Title: PI 16:1_18:2

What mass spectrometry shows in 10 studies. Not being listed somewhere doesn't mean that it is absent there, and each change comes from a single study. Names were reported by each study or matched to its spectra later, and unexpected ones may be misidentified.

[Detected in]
- liver (Mus musculus): 3 studies
- ear skin (Mus musculus): 2 studies
- skeletal muscle (Danio rerio): 1 study
- HEK293 cells (Homo sapiens): 1 study
- tongue (Homo sapiens): 1 study
- A549 cells (Homo sapiens): 1 study
- A549 cells (Homo sapiens with Rickettsia parkeri): 1 study
- MIA PaCa-2 cells (Homo sapiens): 1 study
- kidney (Mus musculus): 1 study
- small intestine (Mus musculus): 1 study
- lung (Mus musculus): 1 study
- lung (Mus musculus with Mycobacterium tuberculosis): 1 study
- liver tumor (Mus musculus): 1 study
- spleen (Myotis lucifugus): 1 study
- spleen (Myotis lucifugus with Pseudogymnoascus destructans): 1 study

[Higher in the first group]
- ear skin of 8-10 week old male C57BL/6J mice; Fads2 knockout vs wild type: 1.8-fold (n=3)